**S-adenosylmethionine synthase (V5IK37) in Ixodes ricinus**

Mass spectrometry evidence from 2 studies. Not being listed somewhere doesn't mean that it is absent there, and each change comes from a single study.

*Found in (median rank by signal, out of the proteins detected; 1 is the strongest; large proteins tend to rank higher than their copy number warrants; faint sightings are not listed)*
  midgut  #330 of 940 (2 studies, 250 to 410)

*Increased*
  fully fed vs unfed, in midgut of Ixodes ricinus nymphs: 2× (n=3)

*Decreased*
  3 days of feeding vs unfed, in midgut of adult female Ixodes ricinus ticks: 3.3× (n=3)
  5 days of feeding vs unfed, in midgut of adult female Ixodes ricinus ticks: 3.4× (n=3)
  11 days after detachment vs unfed, in midgut of adult female Ixodes ricinus ticks: quantified only in Unfed (n=3)